Arabidopsis thaliana RBGD2 (Putative RNA-binding protein) [O22791]

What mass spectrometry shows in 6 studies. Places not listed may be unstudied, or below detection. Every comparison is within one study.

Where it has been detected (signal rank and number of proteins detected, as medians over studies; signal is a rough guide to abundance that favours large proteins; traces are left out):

  mature pollen | rank 570 of 3700 (1 study)
  seed | rank 1900 of 7800 (1 study)
  rosette | rank 1100 of 1600 (1 study)

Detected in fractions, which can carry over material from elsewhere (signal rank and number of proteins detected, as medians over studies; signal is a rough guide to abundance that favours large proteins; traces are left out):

  cell suspension culture, soluble fraction | rank 1200 of 6000 (1 study)
  seed, monosomes | rank 1500 of 6300 (1 study)

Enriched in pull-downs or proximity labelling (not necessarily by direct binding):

  CASP1-TurboID vs cytosolic TurboID, in streptavidin pull-downs from roots of Arabidopsis thaliana seedlings fed biotin: quantified only in CASP1-TurboID (n=3)
  CASP1-TurboID vs plasma membrane TurboID (SYP122), in streptavidin pull-downs from roots of Arabidopsis thaliana seedlings fed biotin: quantified only in CASP1-TurboID (n=3)